# LOC100279748 phosphoenolpyruvate carboxykinase (ATP) in Zea mays

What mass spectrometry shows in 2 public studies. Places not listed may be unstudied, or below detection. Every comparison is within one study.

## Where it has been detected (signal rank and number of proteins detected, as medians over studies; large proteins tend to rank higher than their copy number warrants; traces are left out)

- root (Zea mays with Herbaspirillum seropedicae) [no. 330 of 1000 (1 study)]
- leaf [no. 450 of 1200 (1 study)]

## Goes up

- Herbaspirillum seropedicae HRC54 inoculation vs uninoculated — roots of maize seedlings (var. Dekalb 7815) grown in CaCl2 solution — 3.2x (n=3)

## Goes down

- low nitrogen (10% N) vs high nitrogen (100% N) — roots of popcorn inbred line L80 (low nitrogen use efficiency) at V6 stage — 2.8x (n=3)